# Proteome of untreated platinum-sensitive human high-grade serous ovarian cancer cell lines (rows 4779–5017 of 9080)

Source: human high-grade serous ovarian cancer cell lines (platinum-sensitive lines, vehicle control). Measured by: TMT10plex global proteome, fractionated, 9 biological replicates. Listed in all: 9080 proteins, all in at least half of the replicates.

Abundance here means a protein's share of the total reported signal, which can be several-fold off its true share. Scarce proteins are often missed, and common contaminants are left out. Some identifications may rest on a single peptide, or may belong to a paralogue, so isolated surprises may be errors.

rank	gene	protein_id	name	share (ppm)
4779	SELENOS	Q9BQE4	Selenoprotein S	47
4780	CAPN5	O15484	Calpain-5	47
4781	EXOSC5	Q9NQT4	Exosome complex component RRP46	47
4782	COA6	Q5JTJ3	Cytochrome c oxidase assembly factor 6 homolog	47
4783	TERF2	Q15554	Telomeric repeat-binding factor 2	47
4784	RMND5A	Q9H871	E3 ubiquitin-protein transferase RMND5A	47
4785	KIF5C	O60282	Kinesin heavy chain isoform 5C	47
4786	RNF214	Q8ND24	RING finger protein 214	47
4787	ARID3A	Q99856	AT-rich interactive domain-containing protein 3A	47
4788	HJURP	Q8NCD3	Holliday junction recognition protein	47
4789	HPCAL1	P37235	Hippocalcin-like protein 1	47
4790	COASY	Q13057	Bifunctional coenzyme A synthase	47
4791	ARL6	Q9H0F7	ADP-ribosylation factor-like protein 6	47
4792	TOLLIP	Q9H0E2	Toll-interacting protein	47
4793	PSMB10	P40306	Proteasome subunit beta type-10	47
4794	ZSWIM8	A7E2V4	Zinc finger SWIM domain-containing protein 8	47
4795	SELENOH	Q8IZQ5	Selenoprotein H	47
4796	LOXL2	Q9Y4K0	Lysyl oxidase homolog 2	47
4797	NDN	Q99608	Necdin	47
4798	CGGBP1	Q9UFW8	CGG triplet repeat-binding protein 1	47
4799	ZNF592	Q92610	Zinc finger protein 592	46
4800	SIL1	Q9H173	Nucleotide exchange factor SIL1	46
4801	COQ8B	Q96D53	Atypical kinase COQ8B, mitochondrial	46
4802	RBIS	Q8N0T1	Ribosomal biogenesis factor	46
4803	TMED8	Q6PL24	Protein TMED8	46
4804	ATP5MJ	P56378	ATP synthase F(0) complex subunit j, mitochondrial	46
4805	IMPACT	Q9P2X3	Protein IMPACT	46
4806	GTF2H3	Q13889	General transcription factor IIH subunit 3	46
4807	DNM1	Q05193	Dynamin-1	46
4808	FAM177A1	Q8N128	Protein FAM177A1	46
4809	INTS5	Q6P9B9	Integrator complex subunit 5	46
4810	LIMD2	Q9BT23	LIM domain-containing protein 2	46
4811	CDK19	Q9BWU1	Cyclin-dependent kinase 19	46
4812	FTL	P02792	Ferritin light chain	46
4813	ZFAND2B	Q8WV99	AN1-type zinc finger protein 2B	46
4814	UGGT2	Q9NYU1	UDP-glucose:glycoprotein glucosyltransferase 2	46
4815	SH3PXD2A	Q5TCZ1	SH3 and PX domain-containing protein 2A	46
4816	DCAF5	Q96JK2	DDB1- and CUL4-associated factor 5	46
4817	LZTS2	Q9BRK4	Leucine zipper putative tumor suppressor 2	46
4818	TP53RK	Q96S44	EKC/KEOPS complex subunit TP53RK	46
4819	SKA2	Q8WVK7	Spindle and kinetochore-associated protein 2	46
4820	FBXO3	Q9UK99	F-box only protein 3	46
4821	NBEA	Q8NFP9	Neurobeachin	46
4822	ERCC6	Q03468	DNA excision repair protein ERCC-6	46
4823	UNC13D	Q70J99	Protein unc-13 homolog D	46
4824	SETD1A	O15047	Histone-lysine N-methyltransferase SETD1A	46
4825	TMEM70	Q9BUB7	Transmembrane protein 70, mitochondrial	46
4826	NECAP2	Q9NVZ3	Adaptin ear-binding coat-associated protein 2	46
4827	AASS	Q9UDR5	Alpha-aminoadipic semialdehyde synthase, mitochondrial	46
4828	NDUFB9	Q9Y6M9	NADH dehydrogenase [ubiquinone] 1 beta subcomplex subunit 9	46
4829	RELB	Q01201	Transcription factor RelB	46
4830	UBE2E3	Q969T4	Ubiquitin-conjugating enzyme E2 E3	46
4831	GIT2	Q14161	ARF GTPase-activating protein GIT2	46
4832	SGO2	Q562F6	Shugoshin 2	46
4833	TLE1	Q04724	Transducin-like enhancer protein 1	46
4834	PLEKHA7	Q6IQ23	Pleckstrin homology domain-containing family A member 7	46
4835	TBC1D10B	Q4KMP7	TBC1 domain family member 10B	46
4836	TMOD1	P28289	Tropomodulin-1	46
4837	SCO2	O43819	Protein SCO2 homolog, mitochondrial	46
4838	ZFP91	Q96JP5	E3 ubiquitin-protein ligase ZFP91	46
4839	SDF2L1	Q9HCN8	Stromal cell-derived factor 2-like protein 1	46
4840	PTPRD	P23468	Receptor-type tyrosine-protein phosphatase delta	46
4841	NDUFA13	Q9P0J0	NADH dehydrogenase [ubiquinone] 1 alpha subcomplex subunit 13	46
4842	B3GLCT	Q6Y288	Beta-1,3-glucosyltransferase	46
4843	ZNF644	Q9H582	Zinc finger protein 644	46
4844	CBFB	Q13951	Core-binding factor subunit beta	46
4845	EXOSC6	Q5RKV6	Exosome complex component MTR3	46
4846	TEX264	Q9Y6I9	Testis-expressed protein 264	46
4847	PRKCE	Q02156	Protein kinase C epsilon type	45
4848	BRPF3	Q9ULD4	Bromodomain and PHD finger-containing protein 3	45
4849	UBR3	Q6ZT12	E3 ubiquitin-protein ligase UBR3	45
4850	RIOK2	Q9BVS4	Serine/threonine-protein kinase RIO2	45
4851	PSMG1	O95456	Proteasome assembly chaperone 1	45
4852	STX8	Q9UNK0	Syntaxin-8	45
4853	RAB11A	P62491	Ras-related protein Rab-11A	45
4854	GTF2H2C	Q6P1K8	General transcription factor IIH subunit 2-like protein	45
4855	SIRT2	Q8IXJ6	NAD-dependent protein deacetylase sirtuin-2	45
4856	TWSG1	Q9GZX9	Twisted gastrulation protein homolog 1	45
4857	CTU2	Q2VPK5	Cytoplasmic tRNA 2-thiolation protein 2	45
4858	CCNT1	O60563	Cyclin-T1	45
4859	MMTAG2	Q9BU76	Multiple myeloma tumor-associated protein 2	45
4860	CDR2	Q01850	Cerebellar degeneration-related protein 2	45
4861	PAXIP1	Q6ZW49	PAX-interacting protein 1	45
4862	GNG5	P63218	Guanine nucleotide-binding protein G(I)/G(S)/G(O) subunit gamma-5	45
4863	MRPS24	Q96EL2	Small ribosomal subunit protein uS3m	45
4864	MCUR1	Q96AQ8	Mitochondrial calcium uniporter regulator 1	45
4865	TRAF3	Q13114	TNF receptor-associated factor 3	45
4866	FAM120C	Q9NX05	Constitutive coactivator of PPAR-gamma-like protein 2	45
4867	EPS8	Q12929	Epidermal growth factor receptor kinase substrate 8	45
4868	CPEB4	Q17RY0	Cytoplasmic polyadenylation element-binding protein 4	45
4869	USE1	Q9NZ43	Vesicle transport protein USE1	45
4870	COMMD7	Q86VX2	COMM domain-containing protein 7	45
4871	MECR	Q9BV79	Enoyl-[acyl-carrier-protein] reductase, mitochondrial	45
4872	NMNAT1	Q9HAN9	Nicotinamide/nicotinic acid mononucleotide adenylyltransferase 1	45
4873	TRAM1	Q15629	Translocating chain-associated membrane protein 1	45
4874	ACSS1	Q9NUB1	Acetyl-coenzyme A synthetase 2-like, mitochondrial	45
4875	PPFIA2	O75334	Liprin-alpha-2	45
4876	ZNF830	Q96NB3	Zinc finger protein 830	45
4877	CFAP20	Q9Y6A4	Cilia- and flagella-associated protein 20	45
4878	SSR4	P51571	Translocon-associated protein subunit delta	45
4879	CDC20	Q12834	Cell division cycle protein 20 homolog	45
4880	ZFYVE26	Q68DK2	Zinc finger FYVE domain-containing protein 26	45
4881	AGO1	Q9UL18	Protein argonaute-1	45
4882	RHOG	P84095	Rho-related GTP-binding protein RhoG	45
4883	SH3BGRL3	Q9H299	SH3 domain-binding glutamic acid-rich-like protein 3	45
4884	MTHFS	P49914	5-formyltetrahydrofolate cyclo-ligase	45
4885	NR2C2AP	Q86WQ0	Nuclear receptor 2C2-associated protein	45
4886	RAD51C	O43502	DNA repair protein RAD51 homolog 3	45
4887	SNX18	Q96RF0	Sorting nexin-18	45
4888	HECTD4	F8VWT9	F8VWT9_HUMAN Probable E3 ubiquitin-protein ligase HECTD4	45
4889	MSRB2	Q9Y3D2	Methionine-R-sulfoxide reductase B2, mitochondrial	45
4890	PAX8	Q06710	Paired box protein Pax-8	45
4891	FRMD6	Q96NE9	FERM domain-containing protein 6	45
4892	DERL1	Q9BUN8	Derlin-1	45
4893	AHR	P35869	Aryl hydrocarbon receptor	45
4894	GABARAPL1	Q9H0R8	Gamma-aminobutyric acid receptor-associated protein-like 1	45
4895	TSPAN14	Q8NG11	Tetraspanin-14	45
4896	NAA20	P61599	N-alpha-acetyltransferase 20	45
4897	SLC35B2	Q8TB61	Adenosine 3'-phospho 5'-phosphosulfate transporter 1	44
4898	DR1	Q01658	Protein Dr1	44
4899	NPTN	Q9Y639	Neuroplastin	44
4900	GPATCH2	Q9NW75	G patch domain-containing protein 2	44
4901	MLXIP	Q9HAP2	MLX-interacting protein	44
4902	NRM	Q8IXM6	Nurim	44
4903	SHB	Q15464	SH2 domain-containing adapter protein B	44
4904	CUSTOS	Q96C57	Protein CUSTOS	44
4905	LCN2	P80188	Neutrophil gelatinase-associated lipocalin	44
4906	CTIF	O43310	CBP80/20-dependent translation initiation factor	44
4907	SHKBP1	Q8TBC3	SH3KBP1-binding protein 1	44
4908	GINS2	Q9Y248	DNA replication complex GINS protein PSF2	44
4909	SUDS3	Q9H7L9	Sin3 histone deacetylase corepressor complex component SDS3	44
4910	PIAS4	Q8N2W9	E3 SUMO-protein ligase PIAS4	44
4911	LIN54	Q6MZP7	Protein lin-54 homolog	44
4912	ATP6V1G1	O75348	V-type proton ATPase subunit G 1	44
4913	MARCHF5	Q9NX47	E3 ubiquitin-protein ligase MARCHF5	44
4914	TMEM30A	Q9NV96	Cell cycle control protein 50A	44
4915	RAB4B	P61018	Ras-related protein Rab-4B	44
4916	SMAD2	Q15796	Mothers against decapentaplegic homolog 2	44
4917	PRKAG2	Q9UGJ0	5'-AMP-activated protein kinase subunit gamma-2	44
4918	SNRPF	P62306	Small nuclear ribonucleoprotein F	44
4919	DCAF6	Q58WW2	DDB1- and CUL4-associated factor 6	44
4920	COMMD8	Q9NX08	COMM domain-containing protein 8	44
4921	TLR9	Q9NR96	Toll-like receptor 9	44
4922	ACADS	P16219	Short-chain specific acyl-CoA dehydrogenase, mitochondrial	44
4923	NPAT	Q14207	Protein NPAT	44
4924	POLE2	P56282	DNA polymerase epsilon subunit 2	44
4925	PIGO	Q8TEQ8	GPI ethanolamine phosphate transferase 3, catalytic subunit	44
4926	CD59	P13987	CD59 glycoprotein	44
4927	SCAI	Q8N9R8	Protein SCAI	44
4928	TRMU	O75648	Mitochondrial tRNA-specific 2-thiouridylase 1	44
4929	CDC42EP4	Q9H3Q1	Cdc42 effector protein 4	44
4930	KCTD1	J3KQT5	J3KQT5_HUMAN BTB/POZ domain-containing protein KCTD1	44
4931	ME3	Q16798	NADP-dependent malic enzyme, mitochondrial	44
4932	MSLN	Q13421	Mesothelin	44
4933	SLC25A46	Q96AG3	Mitochondrial outer membrane protein SLC25A46	44
4934	FKBP7	Q9Y680	Peptidyl-prolyl cis-trans isomerase FKBP7	44
4935	TMEM192	Q8IY95	Transmembrane protein 192	44
4936	EFCAB14	O75071	EF-hand calcium-binding domain-containing protein 14	44
4937	ASB1	Q9Y576	Ankyrin repeat and SOCS box protein 1	44
4938	MPP2	Q14168	MAGUK p55 subfamily member 2	44
4939	ZFYVE1	Q9HBF4	Zinc finger FYVE domain-containing protein 1	44
4940	PPP2R5C	Q13362	Serine/threonine-protein phosphatase 2A 56 kDa regulatory subunit gamma isoform	44
4941	MYBL2	P10244	Myb-related protein B	44
4942	MSI2	Q96DH6	RNA-binding protein Musashi homolog 2	44
4943	PNISR	Q8TF01	Arginine/serine-rich protein PNISR	44
4944	CCNH	P51946	Cyclin-H	44
4945	GPAA1	O43292	GPI-anchor transamidase component GPAA1	44
4946	KAT2A	Q92830	Histone acetyltransferase KAT2A	44
4947	GOLM2	Q6P4E1	Protein GOLM2	44
4948	DTD1	Q8TEA8	D-aminoacyl-tRNA deacylase 1	44
4949	TRMT61A	Q96FX7	tRNA (adenine(58)-N(1))-methyltransferase catalytic subunit TRMT61A	44
4950	CABIN1	Q9Y6J0	Calcineurin-binding protein cabin-1	44
4951	IMPA2	O14732	Inositol monophosphatase 2	44
4952	CDKAL1	Q5VV42	Threonylcarbamoyladenosine tRNA methylthiotransferase	44
4953	DCBLD2	Q96PD2	Discoidin, CUB and LCCL domain-containing protein 2	44
4954	TTL	Q8NG68	Tubulin--tyrosine ligase	44
4955	DENND3	E9PF32	E9PF32_HUMAN DENN domain-containing protein 3	44
4956	GM2A	P17900	Ganglioside GM2 activator	44
4957	CHPF2	Q9P2E5	Chondroitin sulfate glucuronyltransferase	44
4958	FASTKD3	Q14CZ7	FAST kinase domain-containing protein 3, mitochondrial	44
4959	LSM1	O15116	U6 snRNA-associated Sm-like protein LSm1	44
4960	DGKH	Q86XP1	Diacylglycerol kinase eta	44
4961	CASP3	P42574	Caspase-3	44
4962	APOO	Q9BUR5	MICOS complex subunit MIC26	44
4963	PELO	Q9BRX2	Protein pelota homolog	44
4964	VAMP2	P63027	Vesicle-associated membrane protein 2	44
4965	RBPMS	Q93062	RNA-binding protein with multiple splicing	43
4966	MTG2	Q9H4K7	Mitochondrial ribosome-associated GTPase 2	43
4967	ATAD5	Q96QE3	ATPase family AAA domain-containing protein 5	43
4968	YRDC	Q86U90	Threonylcarbamoyl-AMP synthase	43
4969	SURF4	O15260	Surfeit locus protein 4	43
4970	AK6	Q9Y3D8	Adenylate kinase isoenzyme 6	43
4971	TMEM201	Q5SNT2	Transmembrane protein 201	43
4972	TOR1B	O14657	Torsin-1B	43
4973	AKT1S1	Q96B36	Proline-rich AKT1 substrate 1	43
4974	QSOX1	O00391	Sulfhydryl oxidase 1	43
4975	TTF1	Q15361	Transcription termination factor 1	43
4976	C1GALT1	Q9NS00	Glycoprotein-N-acetylgalactosamine 3-beta-galactosyltransferase 1	43
4977	ALG11	Q2TAA5	GDP-Man:Man(3)GlcNAc(2)-PP-Dol alpha-1,2-mannosyltransferase	43
4978	KLK6	Q92876	Kallikrein-6	43
4979	GATD1	Q8NB37	Glutamine amidotransferase-like class 1 domain-containing protein 1	43
4980	RNPC3	Q96LT9	RNA-binding region-containing protein 3	43
4981	FSD1	Q9BTV5	Fibronectin type III and SPRY domain-containing protein 1	43
4982	ANKRD11	Q6UB99	Ankyrin repeat domain-containing protein 11	43
4983	GOLGA1	Q92805	Golgin subfamily A member 1	43
4984	RBM15B	Q8NDT2	Putative RNA-binding protein 15B	43
4985	PYROXD1	Q8WU10	Pyridine nucleotide-disulfide oxidoreductase domain-containing protein 1	43
4986	SIPA1	Q96FS4	Signal-induced proliferation-associated protein 1	43
4987	H2AZ2	Q71UI9	Histone H2A.V	43
4988	CCDC9B	Q6ZUT6	Coiled-coil domain-containing protein 9B	43
4989	DAPK3	O43293	Death-associated protein kinase 3	43
4990	DERPC	P0CG12	Decreased expression in renal and prostate cancer protein	43
4991	SMN1	Q16637	Survival motor neuron protein	43
4992	C2orf69	Q8N8R5	Mitochondrial protein C2orf69	43
4993	PTPRA	P18433	Receptor-type tyrosine-protein phosphatase alpha	43
4994	IFI30	P13284	Gamma-interferon-inducible lysosomal thiol reductase	43
4995	DDB2	Q92466	DNA damage-binding protein 2	43
4996	CAMKK1	Q8N5S9	Calcium/calmodulin-dependent protein kinase kinase 1	43
4997	SNRPD1	P62314	Small nuclear ribonucleoprotein Sm D1	43
4998	NEDD8	Q15843	Ubiquitin-like protein NEDD8	43
4999	MRPL23	Q16540	Large ribosomal subunit protein uL23m	43
5000	UNC119B	A6NIH7	Protein unc-119 homolog B	43
5001	HDHD3	Q9BSH5	Haloacid dehalogenase-like hydrolase domain-containing protein 3	43
5002	DHRS7B	Q6IAN0	Dehydrogenase/reductase SDR family member 7B	43
5003	ENGASE	Q8NFI3	Cytosolic endo-beta-N-acetylglucosaminidase	43
5004	AAMDC	Q9H7C9	Mth938 domain-containing protein	43
5005	COL6A2	P12110	Collagen alpha-2(VI) chain	43
5006	STK26	Q9P289	Serine/threonine-protein kinase 26	43
5007	INPP4A	Q96PE3	Inositol polyphosphate-4-phosphatase type I A	43
5008	STK38L	Q9Y2H1	Serine/threonine-protein kinase 38-like	43
5009	CALCOCO1	Q9P1Z2	Calcium-binding and coiled-coil domain-containing protein 1	43
5010	BCL2L12	Q9HB09	Bcl-2-like protein 12	43
5011	DAB2IP	Q5VWQ8	Disabled homolog 2-interacting protein	43
5012	ZER1	Q7Z7L7	Protein zer-1 homolog	43
5013	SAP30	O75446	Histone deacetylase complex subunit SAP30	43
5014	PYCR3	Q53H96	Pyrroline-5-carboxylate reductase 3	43
5015	STX12	Q86Y82	Syntaxin-12	43
5016	NFU1	Q9UMS0	NFU1 iron-sulfur cluster scaffold homolog, mitochondrial	43
5017	ADGRL2	O95490	Adhesion G protein-coupled receptor L2	43